# PRR33, Proline rich 33, Sus scrofa

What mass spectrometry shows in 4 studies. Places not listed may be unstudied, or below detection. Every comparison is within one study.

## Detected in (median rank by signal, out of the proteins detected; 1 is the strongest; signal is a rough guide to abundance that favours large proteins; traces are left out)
skeletal muscle: #300 of 780 (1 study)
skeletal muscle: #910 of 3000 (1 study)
fermented sausage (Sus scrofa with Lactococcus lactis): #780 of 1900 (1 study)
longissimus dorsi muscle: #1800 of 5100 (1 study)

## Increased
longissimus dorsi muscle of large-body Lijiang pigs; 6 months vs 0 months old, large-body Lijiang pigs: 6.9x (n=3)
longissimus dorsi muscle of small-body Lijiang pigs; 6 months vs 0 months old, small-body Lijiang pigs: 5.5x (n=3)

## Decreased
skeletal muscle (tibialis cranialis) of 3.5-month-old pigs; Duchenne muscular dystrophy model (DMD exon 52 deletion) vs wild type: 2x (n=3)